== NAN1, Nan1p, Candida albicans ==

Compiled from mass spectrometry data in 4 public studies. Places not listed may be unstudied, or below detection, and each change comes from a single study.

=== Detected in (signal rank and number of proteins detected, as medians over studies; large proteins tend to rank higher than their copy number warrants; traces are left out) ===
• cultured cells  no. 1200 of 3600 (3 studies, 1200 to 1300)
• bone marrow-derived macrophages (Mus musculus with Candida albicans)  no. 5300 of 9300 (1 study)

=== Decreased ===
• Candida albicans SC5314 cells; Spider medium vs YNB minimal medium: 1.8-fold (n=4)